Title: Mus musculus Zc3h12b Zinc finger CCCH-type-containing 12B

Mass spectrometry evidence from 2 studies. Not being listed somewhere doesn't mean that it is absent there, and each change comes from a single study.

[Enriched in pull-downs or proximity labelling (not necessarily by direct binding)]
- biotinylated proteins captured from hippocampal CA1 pyramidal neurons of mice | PSD95 intrabody-TurboID vs control TurboID, wild-type mice, 1 month | 3.2x (n=4)
- biotinylated proteins captured from hippocampal CA1 pyramidal neurons of mice | PSD95 intrabody-TurboID vs control TurboID, AppNL-G-F mice, 1 month | 2.6x (n=4)
- biotinylated proteins captured from hippocampal CA1 pyramidal neurons of mice | PSD95 intrabody-TurboID vs control TurboID, wild-type mice, 6 months | 2.4x (n=4)
- biotinylated proteins captured from hippocampal CA1 pyramidal neurons of mice | PSD95 intrabody-TurboID vs control TurboID, AppNL-G-F mice, 6 months | 2.6x (n=4); this study has 2 more such comparisons
- streptavidin pull-downs from somatosensory cortex of Tlx3-Cre mice (layer 5 IT neurons) | PSD-targeted TurboID vs no TurboID | quantified only in Tlx3 PSD (n=2)
- streptavidin pull-downs from somatosensory cortex of Sim1-Cre mice (layer 5 PT neurons) | PSD-targeted TurboID vs no TurboID | quantified only in Sim1 PSD (n=2)